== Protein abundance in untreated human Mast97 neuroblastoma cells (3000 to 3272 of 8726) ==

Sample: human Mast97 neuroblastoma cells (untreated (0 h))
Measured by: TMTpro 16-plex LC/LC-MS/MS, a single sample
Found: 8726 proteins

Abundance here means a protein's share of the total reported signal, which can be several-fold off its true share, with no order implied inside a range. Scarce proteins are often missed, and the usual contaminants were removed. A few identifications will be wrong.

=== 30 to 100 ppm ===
gene_name	protein
ABCB6	ATP-binding cassette sub-family B member 6
ABCB7	Iron-sulfur clusters transporter ABCB7, mitochondrial
ACBD7	Acyl-CoA-binding domain-containing protein 7
ACTR2	Actin-related protein 2
AFF4	AF4/FMR2 family member 4
AGO2	Protein argonaute-2
AKAP8	A-kinase anchor protein 8
ALG11	GDP-Man:Man(3)GlcNAc(2)-PP-Dol alpha-1,2-mannosyltransferase
ALG9	Alpha-1,2-mannosyltransferase ALG9
ANLN	Anillin
ARL14EP	ARL14 effector protein
ATM	Serine-protein kinase ATM
ATP2B3	Plasma membrane calcium-transporting ATPase 3
ATP2B4	Plasma membrane calcium-transporting ATPase 4
B4DIG8	cDNA FLJ59535, highly similar to Homo sapiens CaM kinase-like vesicle-associated (CAMKV), mRNA
B4DRW8	Pitrilysin metalloproteinase 1
BEND3	BEN domain-containing protein 3
BPNT1	3'(2'),5'-bisphosphate nucleotidase 1
BRF1	Transcription factor IIIB 90 kDa subunit
BRIP1	Fanconi anemia group J protein
C2orf16	SPATA31 subfamily H member 1
C5orf24	UPF0461 protein C5orf24
CAMK1D	Calcium/calmodulin-dependent protein kinase type 1D
CAMKV	CaM kinase-like vesicle-associated protein
CAMSAP1	Calmodulin-regulated spectrin-associated protein 1
CAPN1	Calpain-1 catalytic subunit
CAPZA2	F-actin-capping protein subunit alpha-2
CBX8	Chromobox protein homolog 8
CC2D1A	Coiled-coil and C2 domain-containing protein 1A
CCS	Copper chaperone for superoxide dismutase
CDC123	Translation initiation factor eIF2 assembly protein
CDC42BPA	Serine/threonine-protein kinase MRCK alpha
CDS2	Phosphatidate cytidylyltransferase 2
CEP350	Centrosome-associated protein 350
CHAC2	Glutathione-specific gamma-glutamylcyclotransferase 2
CHCHD6	MICOS complex subunit MIC25
CHD1	Chromodomain-helicase-DNA-binding protein 1
CHLSN	Protein cholesin
CHTF18	Chromosome transmission fidelity protein 18 homolog
CHUK	Inhibitor of nuclear factor kappa-B kinase subunit alpha
CIZ1	Cip1-interacting zinc finger protein
CLCN3	H(+)/Cl(-) exchange transporter 3
CLIP1	CAP-Gly domain-containing linker protein 1
CMC2	COX assembly mitochondrial protein 2 homolog
COA7	Cytochrome c oxidase assembly factor 7
COG6	Conserved oligomeric Golgi complex subunit 6
COPE	Coatomer subunit epsilon
COPS3	COP9 signalosome complex subunit 3
COX7A2L	Cytochrome c oxidase subunit 7A2-like, mitochondrial
CPPED1	Serine/threonine-protein phosphatase CPPED1
CPSF3	Cleavage and polyadenylation specificity factor subunit 3
CSNK2B	Casein kinase II subunit beta
CTU1	Cytoplasmic tRNA 2-thiolation protein 1
CWC15	Spliceosome-associated protein CWC15 homolog
CYB5A	Cytochrome b5
CYRIB	CYFIP-related Rac1 interactor B
DAB2IP	Disabled homolog 2-interacting protein
DDX10	Probable ATP-dependent RNA helicase DDX10
DDX31	ATP-dependent DNA helicase DDX31
DDX49	Probable ATP-dependent RNA helicase DDX49
DDX55	ATP-dependent RNA helicase DDX55
DENND5A	DENN domain-containing protein 5A
DERA	Deoxyribose-phosphate aldolase
DICER1	Endoribonuclease Dicer
DKFZp686H16220	Uncharacterized protein DKFZp686H16220
DLGAP5	Disks large-associated protein 5
DMAC2L	ATP synthase subunit s, mitochondrial
DMXL1	DmX-like protein 1
DMXL2	DmX-like protein 2
DNAAF5	Dynein axonemal assembly factor 5
DNMT3A	DNA (cytosine-5)-methyltransferase 3A
DNTTIP2	Deoxynucleotidyltransferase terminal-interacting protein 2
DVL2	Segment polarity protein dishevelled homolog DVL-2
E9PMD0	Uncharacterized protein
EDF1	Endothelial differentiation-related factor 1
EFL1	Elongation factor-like GTPase 1
EHMT1	Histone-lysine N-methyltransferase EHMT1
EIF3K	Eukaryotic translation initiation factor 3 subunit K
ELAC2	Zinc phosphodiesterase ELAC protein 2
ELMOD2	ELMO domain-containing protein 2
ELOA	Elongin-A
ENSA	Alpha-endosulfine
EPHA8	Ephrin type-A receptor 8
EPS15	Epidermal growth factor receptor substrate 15
ERO1A	ERO1-like protein alpha
EXOC5	Exocyst complex component 5
EXOC6B	Exocyst complex component 6B
FAM120A	Constitutive coactivator of PPAR-gamma-like protein 1
FAM3C	Protein FAM3C
FAT1	Protocadherin Fat 1
FBXO41	F-box only protein 41
FCHO2	F-BAR domain only protein 2
FLII	Protein flightless-1 homolog
FN3KRP	Ketosamine-3-kinase
FYN	Tyrosine-protein kinase Fyn
GAK	Cyclin-G-associated kinase
GBF1	Golgi-specific brefeldin A-resistance guanine nucleotide exchange factor 1
GET3	ATPase GET3
GGA3	ADP-ribosylation factor-binding protein GGA3
GIT2	ARF GTPase-activating protein GIT2
GLCCI1	Glucocorticoid-induced transcript 1 protein
GM2A	Ganglioside GM2 activator
GMNN	Geminin
GMPR	GMP reductase 1
GNL3L	Guanine nucleotide-binding protein-like 3-like protein
GTF2E1	General transcription factor IIE subunit 1
HERC2	E3 ubiquitin-protein ligase HERC2
HIBCH	3-hydroxyisobutyryl-CoA hydrolase, mitochondrial
HPF1	Histone PARylation factor 1
HS1BP3	HCLS1-binding protein 3
IFI16	Gamma-interferon-inducible protein 16
IGSF3	Immunoglobulin superfamily member 3
INTS13	Integrator complex subunit 13
IPO11	Importin-11
JAKMIP1	Janus kinase and microtubule-interacting protein 1
KDM3A	Lysine-specific demethylase 3A
KGD4	Alpha-ketoglutarate dehydrogenase component 4
KIF14	Kinesin-like protein KIF14
KIF4B	Chromosome-associated kinesin KIF4B
LRRC47	Leucine-rich repeat-containing protein 47
LRRFIP1	Leucine-rich repeat flightless-interacting protein 1
MARK1	Serine/threonine-protein kinase MARK1
MB21D2	Nucleotidyltransferase MB21D2
MBLAC2	Acyl-coenzyme A thioesterase MBLAC2
MED10	Mediator of RNA polymerase II transcription subunit 10
MEPCE	7SK snRNA methylphosphate capping enzyme
MEX3A	RNA-binding protein MEX3A
MIER1	Mesoderm induction early response protein 1
MIPEP	Mitochondrial intermediate peptidase
MIX23	Protein MIX23
MMS19	MMS19 nucleotide excision repair protein homolog
MRPL17	Large ribosomal subunit protein bL17m
MRPL51	Large ribosomal subunit protein mL51
MRTFB	Myocardin-related transcription factor B
MTMR1	Phosphatidylinositol-3-phosphate phosphatase MTMR1
MYO1C	Unconventional myosin-Ic
MYO9B	Unconventional myosin-IXb
NBAS	NBAS subunit of NRZ tethering complex
NDUFAF7	Protein arginine methyltransferase NDUFAF7, mitochondrial
NEMF	Ribosome quality control complex subunit NEMF
NOL8	Nucleolar protein 8
NPAT	Protein NPAT
NPTN	Neuroplastin
NT5C	5'(3')-deoxyribonucleotidase, cytosolic type
NUDT1	Oxidized purine nucleoside triphosphate hydrolase
NUDT12	NAD-capped RNA hydrolase NUDT12
OCRL	Inositol polyphosphate 5-phosphatase OCRL
OSBP	Oxysterol-binding protein 1
PAGR1	PAXIP1-associated glutamate-rich protein 1
PAK3	Serine/threonine-protein kinase PAK 3
PARD3	Partitioning defective 3 homolog
PARP2	Poly [ADP-ribose] polymerase 2
PCF11	Pre-mRNA cleavage complex 2 protein Pcf11
PCID2	PCI domain-containing protein 2
PDE12	2',5'-phosphodiesterase 12
PDGFRB	Platelet-derived growth factor receptor beta
PDPR	Pyruvate dehydrogenase phosphatase regulatory subunit, mitochondrial
PEA15	Astrocytic phosphoprotein PEA-15
PEX19	Peroxisomal biogenesis factor 19
PIH1D1	PIH1 domain-containing protein 1
PIN1	Peptidyl-prolyl cis-trans isomerase NIMA-interacting 1
PLIN3	Perilipin-3
PLXNA2	Plexin-A2
PMS1	PMS1 protein homolog 1
POLD2	DNA polymerase delta subunit 2
POLE3	DNA polymerase epsilon subunit 3
POLR2J	DNA-directed RNA polymerase II subunit RPB11-a
POMP	Proteasome maturation protein
PPFIA1	Liprin-alpha-1
PPM1B	Protein phosphatase 1B
PPME1	Protein phosphatase methylesterase 1
PPP1R18	Phostensin
PPP2R2B	Serine/threonine-protein phosphatase 2A 55 kDa regulatory subunit B beta isoform
PQBP1	Polyglutamine-binding protein 1
PRKACA	cAMP-dependent protein kinase catalytic subunit alpha
PRKX	cAMP-dependent protein kinase catalytic subunit PRKX
PROSER1	Proline and serine-rich protein 1
PRR14	Proline-rich protein 14
PRR36	Proline-rich protein 36
PRRC2B	Protein PRRC2B
PSME2	Proteasome activator complex subunit 2
PTGES2	Prostaglandin E synthase 2
PTGR3	Prostaglandin reductase 3
PUS3	tRNA pseudouridine(38/39) synthase
PWP1	Periodic tryptophan protein 1 homolog
PXDN	Peroxidasin homolog
Q59FZ4	Non-specific serine/threonine protein kinase
QRICH1	Transcriptional regulator QRICH1
RAB34	Ras-related protein Rab-34
RARS2	Probable arginine--tRNA ligase, mitochondrial
RB1	Retinoblastoma-associated protein
RER1	Protein RER1
RNF113A	E3 ubiquitin-protein ligase RNF113A
RPTOR	Regulatory-associated protein of mTOR
RPUSD4	Pseudouridylate synthase RPUSD4, mitochondrial
RRP7A	Ribosomal RNA-processing protein 7 homolog A
RTL1	Retrotransposon-like protein 1
SAP30	Histone deacetylase complex subunit SAP30
SATB1	DNA-binding protein SATB1
SBF1	Myotubularin-related protein 5
SCAF4	SR-related and CTD-associated factor 4
SCG3	Secretogranin-3
SCGN	Secretagogin
SETD7	Histone-lysine N-methyltransferase SETD7
SF1	Splicing factor 1
SGTB	Small glutamine-rich tetratricopeptide repeat-containing protein beta
SH3BP4	SH3 domain-binding protein 4
SHANK2	SH3 and multiple ankyrin repeat domains protein 2
SLC25A20	Mitochondrial carnitine/acylcarnitine carrier protein
SLC35B2	Adenosine 3'-phospho 5'-phosphosulfate transporter 1
SLC7A1	High affinity cationic amino acid transporter 1
SMAD9	Mothers against decapentaplegic homolog 9
SNX2	Sorting nexin-2
SOX9	Transcription factor SOX-9
SPDL1	Protein Spindly
SPTLC2	Serine palmitoyltransferase 2
SREK1	Splicing regulatory glutamine/lysine-rich protein 1
SSR4	Translocon-associated protein subunit delta
STAT5B	Signal transducer and activator of transcription 5B
STAU2	Double-stranded RNA-binding protein Staufen homolog 2
STMN3	Stathmin-3
STX12	Syntaxin-12
SV2A	Synaptic vesicle glycoprotein 2A
SYNRG	Synergin gamma
TACC2	Transforming acidic coiled-coil-containing protein 2
TAF7	Transcription initiation factor TFIID subunit 7
TASOR	Protein TASOR
TBC1D13	TBC1 domain family member 13
TBCD	Tubulin-specific chaperone D
TBL1XR1	F-box-like/WD repeat-containing protein TBL1XR1
TBL2	Transducin beta-like protein 2
TCEAL6	Transcription elongation factor A protein-like 6
TCTN3	Tectonic-3
TELO2	Telomere length regulation protein TEL2 homolog
THEM6	Protein THEM6
THOC6	THO complex subunit 6
THUMPD1	THUMP domain-containing protein 1
THUMPD3	tRNA (guanine(6)-N(2))-methyltransferase THUMP3
TIMP2	Metalloproteinase inhibitor 2
TMEM120A	Transmembrane protein 120A
TMEM87A	Transmembrane protein 87A
TOGARAM1	TOG array regulator of axonemal microtubules protein 1
TOM1L1	TOM1-like protein 1
TOPBP1	DNA topoisomerase 2-binding protein 1
TRAPPC13	Trafficking protein particle complex subunit 13
TRAPPC3	Trafficking protein particle complex subunit 3
TRIM25	E3 ubiquitin/ISG15 ligase TRIM25
TRIM41	E3 ubiquitin-protein ligase TRIM41
TRIO	Triple functional domain protein
TRMT112	Multifunctional methyltransferase subunit TRM112-like protein
TSFM	Elongation factor Ts, mitochondrial
TSNAX	Translin-associated protein X
TTF2	Transcription termination factor 2
UBE2R2	Ubiquitin-conjugating enzyme E2 R2
UBQLN4	Ubiquilin-4
UFL1	E3 UFM1-protein ligase 1
USP27X	Ubiquitin carboxyl-terminal hydrolase 27
USP34	Ubiquitin carboxyl-terminal hydrolase 34
USP8	Ubiquitin carboxyl-terminal hydrolase 8
VAT1L	Synaptic vesicle membrane protein VAT-1 homolog-like
VGLL4	Transcription cofactor vestigial-like protein 4
VPS39	Vam6/Vps39-like protein
VPS50	Syndetin
VTA1	Vacuolar protein sorting-associated protein VTA1 homolog
VWA8	von Willebrand factor A domain-containing protein 8
WDR4	tRNA (guanine-N(7)-)-methyltransferase non-catalytic subunit WDR4
WDR48	WD repeat-containing protein 48
WDR89	WD repeat-containing protein 89
WNK4	Serine/threonine-protein kinase WNK4
XRCC4	DNA repair protein XRCC4
YTHDC1	YTH domain-containing protein 1
YTHDC1_69215569_760aa	
ZNF219	Zinc finger protein 219